Trypanosoma cruzi Tc00.1047053510685.10, Calreticulin [Q4CPZ0]

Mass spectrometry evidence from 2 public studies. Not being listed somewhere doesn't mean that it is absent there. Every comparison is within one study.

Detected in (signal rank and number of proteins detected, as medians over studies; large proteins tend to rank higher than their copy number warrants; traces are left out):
- amastigotes	#340 of 4700 (1 study)
- epimastigotes	#440 of 7500 (1 study)
- trypomastigotes	#370 of 3400 (1 study)
- cultured cells	#460 of 1900 (1 study)
- cultured cells	#580 of 1900 (1 study)